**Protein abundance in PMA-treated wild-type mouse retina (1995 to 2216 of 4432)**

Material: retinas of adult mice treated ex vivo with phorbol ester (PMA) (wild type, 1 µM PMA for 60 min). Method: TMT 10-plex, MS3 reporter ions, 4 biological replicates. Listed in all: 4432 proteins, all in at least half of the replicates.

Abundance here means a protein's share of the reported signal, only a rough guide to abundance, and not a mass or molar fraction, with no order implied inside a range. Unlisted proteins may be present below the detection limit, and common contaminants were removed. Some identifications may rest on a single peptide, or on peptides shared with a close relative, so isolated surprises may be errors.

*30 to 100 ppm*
• Abca8b (ABC-type organic anion transporter ABCA8B)
• Abce1 (ATP-binding cassette sub-family E member 1)
• Abhd14b (Putative protein-lysine deacylase ABHD14B)
• Acot7 (Cytosolic acyl coenzyme A thioester hydrolase)
• Ahsg (Alpha-2-HS-glycoprotein)
• Apip (Methylthioribulose-1-phosphate dehydratase)
• Arfgap3 (ADP-ribosylation factor GTPase-activating protein 3)
• Arfgef1 (Brefeldin A-inhibited guanine nucleotide-exchange protein 1)
• Armc6 (Armadillo repeat-containing protein 6)
• Arrb1 (Beta-arrestin-1)
• Bcas2 (Pre-mRNA-splicing factor SPF27)
• Bnip1 (Vesicle transport protein SEC20)
• Brd4 (Bromodomain-containing protein 4)
• Brk1 (Protein BRICK1)
• Cacna1a (Voltage-dependent P/Q-type calcium channel subunit alpha-1A)
• Ccs (Copper chaperone for superoxide dismutase)
• Cd2bp2 (CD2 antigen cytoplasmic tail-binding protein 2)
• Cetn2 (Centrin-2)
• Chchd1 (Small ribosomal subunit protein mS37)
• Cisd2 (CDGSH iron-sulfur domain-containing protein 2)
• Cmss1 (Protein CMSS1)
• Cmtr1 (Cap-specific mRNA (nucleoside-2'-O-)-methyltransferase 1)
• Cnpy4 (Protein canopy homolog 4)
• Col2a1 (Collagen alpha-1(II) chain)
• Coro1a (Coronin-1A)
• Cpox (Oxygen-dependent coproporphyrinogen-III oxidase, mitochondrial)
• Creb1 (Cyclic AMP-responsive element-binding protein 1)
• Csdc2 (Cold shock domain-containing protein C2)
• Cstf2t (Cleavage stimulation factor subunit 2 tau variant)
• Ctnnd1 (Catenin delta-1)
• Dclk2 (Serine/threonine-protein kinase DCLK2)
• Dctn5 (Dynactin subunit 5)
• Dda1 (DET1- and DDB1-associated protein 1)
• Dhrs13 (Dehydrogenase/reductase SDR family member 13)
• Dkc1 (H/ACA ribonucleoprotein complex subunit DKC1)
• Dnajc3 (DnaJ homolog subfamily C member 3)
• Elfn1 (Protein ELFN1)
• Esrp2 (Epithelial splicing regulatory protein 2)
• Exoc4 (Exocyst complex component 4)
• Fabp3 (Fatty acid-binding protein, heart)
• Gad2 (Glutamate decarboxylase 2)
• Galnt13 (Polypeptide N-acetylgalactosaminyltransferase 13)
• Gatad2b (Transcriptional repressor p66-beta)
• Gnb3 (Guanine nucleotide-binding protein G(I)/G(S)/G(T) subunit beta-3)
• Golga1 (Golgin subfamily A member 1)
• Golm2 (Protein GOLM2)
• Gpsm2 (G-protein-signaling modulator 2)
• Hccs (Holocytochrome c-type synthase)
• Hexim1 (Protein HEXIM1)
• Hook3 (Protein Hook homolog 3)
• Hycc2 (Hyccin 2)
• Ide (Insulin-degrading enzyme)
• Klc3 (Kinesin light chain 3)
• Kmt2d (Histone-lysine N-methyltransferase 2D)
• Leng1 (Leukocyte receptor cluster member 1 homolog)
• Llgl2 (LLGL scribble cell polarity complex component 2)
• Morf4l1 (Mortality factor 4-like protein 1)
• Mpp1 (55 kDa erythrocyte membrane protein)
• Mrpl57 (Large ribosomal subunit protein mL63)
• Mtarc2 (Mitochondrial amidoxime reducing component 2)
• Naa20 (N-alpha-acetyltransferase 20)
• Ncapd3 (Condensin-2 complex subunit D3)
• Nmral1 (NmrA-like family domain-containing protein 1)
• Nop2 (28S rRNA (cytosine-C(5))-methyltransferase)
• Nop58 (Nucleolar protein 58)
• Otud7b (OTU domain-containing protein 7B)
• Pak3 (Serine/threonine-protein kinase PAK 3)
• Pdlim1 (PDZ and LIM domain protein 1)
• Pitpnm3 (Membrane-associated phosphatidylinositol transfer protein 3)
• Plcb1 (1-phosphatidylinositol 4,5-bisphosphate phosphodiesterase beta-1)
• Plcb3 (1-phosphatidylinositol 4,5-bisphosphate phosphodiesterase beta-3)
• Plch2 (1-phosphatidylinositol 4,5-bisphosphate phosphodiesterase eta-2)
• Plekhb1 (Pleckstrin homology domain-containing family B member 1)
• Plekhf2 (Pleckstrin homology domain-containing family F member 2)
• Pole3 (DNA polymerase epsilon subunit 3)
• Ppp1r21 (Protein phosphatase 1 regulatory subunit 21)
• Psma3 (Proteasome subunit alpha type-3)
• Psma6 (Proteasome subunit alpha type-6)
• Psmc5 (26S proteasome regulatory subunit 8)
• Purg (Purine-rich element-binding protein gamma)
• Q8R3Y5 (Uncharacterized protein C19orf47 homolog)
• Qki (KH domain-containing RNA-binding protein QKI)
• Rab3gap1 (Rab3 GTPase-activating protein catalytic subunit)
• Rad23a (UV excision repair protein RAD23 homolog A)
• Rbm15b (Putative RNA-binding protein 15B)
• Rcc1 (Regulator of chromosome condensation)
• Rnf2 (E3 ubiquitin-protein ligase RING2)
• Rnf20 (E3 ubiquitin-protein ligase BRE1A)
• Rpe (Ribulose-phosphate 3-epimerase)
• Rpgrip1 (X-linked retinitis pigmentosa GTPase regulator-interacting protein 1)
• Rps15a (Small ribosomal subunit protein uS8)
• Rps6ka5 (Ribosomal protein S6 kinase alpha-5)
• Sap130 (Histone deacetylase complex subunit SAP130)
• Sap30 (Histone deacetylase complex subunit SAP30)
• Srek1 (Splicing regulatory glutamine/lysine-rich protein 1)
• Srgap2 (SLIT-ROBO Rho GTPase-activating protein 2)
• Srp19 (Signal recognition particle 19 kDa protein)
• Ssrp1 (FACT complex subunit SSRP1)
• Syne2 (Nesprin-2)
• Tbc1d10b (TBC1 domain family member 10B)
• Them6 (Protein THEM6)
• Tmem201 (Transmembrane protein 201)
• Tmem35a (Novel acetylcholine receptor chaperone)
• Triap1 (TP53-regulated inhibitor of apoptosis 1)
• U2af2 (Splicing factor U2AF 65 kDa subunit)
• Ubap2 (Ubiquitin-associated protein 2)
• Ublcp1 (Ubiquitin-like domain-containing CTD phosphatase 1)
• Use1 (Vesicle transport protein USE1)
• Usp47 (Ubiquitin carboxyl-terminal hydrolase 47)
• Vcpip1 (Deubiquitinating protein VCPIP1)
• Vti1a (Vesicle transport through interaction with t-SNAREs homolog 1A)
• Ywhah (14-3-3 protein eta)
• Zbtb14 (Zinc finger and BTB domain-containing protein 14)
• Zc3h8 (Zinc finger CCCH domain-containing protein 8)
• Zfp62 (Zinc finger protein 62)
• Zgpat (Zinc finger CCCH-type with G patch domain-containing protein)
• Znf532 (Zinc finger protein 532)

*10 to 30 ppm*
• Acadsb (Short/branched chain specific acyl-CoA dehydrogenase, mitochondrial)
• Aimp2 (Aminoacyl tRNA synthase complex-interacting multifunctional protein 2)
• Akt1s1 (Proline-rich AKT1 substrate 1)
• Anp32b (Acidic leucine-rich nuclear phosphoprotein 32 family member B)
• Apc (Adenomatous polyposis coli protein)
• Arpin (Arpin)
• Arsb (Arylsulfatase B)
• Bloc1s5 (Biogenesis of lysosome-related organelles complex 1 subunit 5)
• Bnip3 (BCL2/adenovirus E1B 19 kDa protein-interacting protein 3)
• Cacna2d2 (Voltage-dependent calcium channel subunit alpha-2/delta-2)
• Cbl (E3 ubiquitin-protein ligase CBL)
• Cds1 (Phosphatidate cytidylyltransferase 1)
• Cdyl (Chromodomain Y-like protein)
• Cnrip1 (CB1 cannabinoid receptor-interacting protein 1)
• Cops7b (COP9 signalosome complex subunit 7b)
• Coro2b (Coronin-2B)
• Crybb2 (Beta-crystallin B2)
• Dctn3 (Dynactin subunit 3)
• Ddx6 (Probable ATP-dependent RNA helicase DDX6)
• Dhx36 (ATP-dependent DNA/RNA helicase DHX36)
• Dip2b (Disco-interacting protein 2 homolog B)
• Dnaja4 (DnaJ homolog subfamily A member 4)
• Dnajb14 (DnaJ homolog subfamily B member 14)
• Dnajc12 (DnaJ homolog subfamily C member 12)
• Dnajc19 (Mitochondrial import inner membrane translocase subunit TIM14)
• Dnajc2 (DnaJ homolog subfamily C member 2)
• Dr1 (Protein Dr1)
• Eif4a2 (Eukaryotic initiation factor 4A-II)
• Exosc4 (Exosome complex component RRP41)
• Fabp5 (Fatty acid-binding protein 5)
• Faf2 (FAS-associated factor 2)
• Ftl1 (Ferritin light chain 1)
• Git1 (ARF GTPase-activating protein GIT1)
• Glrx (Glutaredoxin-1)
• Gpr158 (Metabotropic glycine receptor)
• Gprasp2 (G-protein coupled receptor-associated sorting protein 2)
• Grb2 (Growth factor receptor-bound protein 2)
• Gsn (Gelsolin)
• Hibch (3-hydroxyisobutyryl-CoA hydrolase, mitochondrial)
• Ilkap (Integrin-linked kinase-associated serine/threonine phosphatase 2C)
• Inpp1 (Inositol polyphosphate 1-phosphatase)
• Isy1 (Pre-mRNA-splicing factor ISY1 homolog)
• Kdm2a (Lysine-specific demethylase 2A)
• Klc2 (Kinesin light chain 2)
• Lage3 (EKC/KEOPS complex subunit Lage3)
• Lrba (Lipopolysaccharide-responsive and beige-like anchor protein)
• Lta4h (Leukotriene A-4 hydrolase)
• Lztfl1 (Leucine zipper transcription factor-like protein 1)
• Mast1 (Microtubule-associated serine/threonine-protein kinase 1)
• Mfap2 (Microfibrillar-associated protein 2)
• Mrps30 (Large ribosomal subunit protein mL65)
• Napa (Alpha-soluble NSF attachment protein)
• Nceh1 (Neutral cholesterol ester hydrolase 1)
• Npl (N-acetylneuraminate lyase)
• Nploc4 (Nuclear protein localization protein 4 homolog)
• Ociad1 (OCIA domain-containing protein 1)
• Osbp (Oxysterol-binding protein 1)
• Pgrmc2 (Membrane-associated progesterone receptor component 2)
• Phip (PH-interacting protein)
• Phrf1 (PHD and RING finger domain-containing protein 1)
• Plekha6 (Pleckstrin homology domain-containing family A member 6)
• Plin3 (Perilipin-3)
• Pold1 (DNA polymerase delta catalytic subunit)
• Polr1g (DNA-directed RNA polymerase I subunit RPA34)
• Ppp2ca (Serine/threonine-protein phosphatase 2A catalytic subunit alpha isoform)
• Prpf40b (Pre-mRNA-processing factor 40 homolog B)
• Prps1 (Ribose-phosphate pyrophosphokinase 1)
• Rab5c (Ras-related protein Rab-5C)
• Rab6a (Ras-related protein Rab-6A)
• Rcn1 (Reticulocalbin-1)
• Rd3 (Protein RD3)
• Rexo2 (Oligoribonuclease, mitochondrial)
• Riox1 (Ribosomal oxygenase 1)
• S100a13 (Protein S100-A13)
• Serpina9 (Serpin A9)
• Sf3b3 (Splicing factor 3B subunit 3)
• Sfswap (Splicing factor, suppressor of white-apricot homolog)
• Slc12a2 (Solute carrier family 12 member 2)
• Smarcal1 (SWI/SNF-related matrix-associated actin-dependent regulator of chromatin subfamily A-like protein 1)
• Smarcd1 (SWI/SNF-related matrix-associated actin-dependent regulator of chromatin subfamily D member 1)
• Sncaip (Synphilin-1)
• Srp68 (Signal recognition particle subunit SRP68)
• Tac3 (Tachykinin-3)
• Taok1 (Serine/threonine-protein kinase TAO1)
• Tars1 (Threonine--tRNA ligase 1, cytoplasmic)
• Tdrkh (Tudor and KH domain-containing protein)
• Tlk2 (Serine/threonine-protein kinase tousled-like 2)
• Tomm34 (Mitochondrial import receptor subunit TOM34)
• Trim3 (Tripartite motif-containing protein 3)
• Tubb4a (Tubulin beta-4A chain)
• Ubqln1 (Ubiquilin-1)
• Urod (Uroporphyrinogen decarboxylase)
• Usp5 (Ubiquitin carboxyl-terminal hydrolase 5)
• Utp11 (Probable U3 small nucleolar RNA-associated protein 11)
• Vsnl1 (Visinin-like protein 1)
• Wdr70 (WD repeat-containing protein 70)
• Wiz (Protein Wiz)
• Wrnip1 (ATPase WRNIP1)
• Xpc (DNA repair protein complementing XP-C cells homolog)
• Xrcc6 (X-ray repair cross-complementing protein 6)
• Zc3h3 (Zinc finger CCCH domain-containing protein 3)
• Zfp91 (E3 ubiquitin-protein ligase ZFP91)
• Zmynd11 (Zinc finger MYND domain-containing protein 11)
• Znf428 (Zinc finger protein 428)
• Znrd2 (Protein ZNRD2)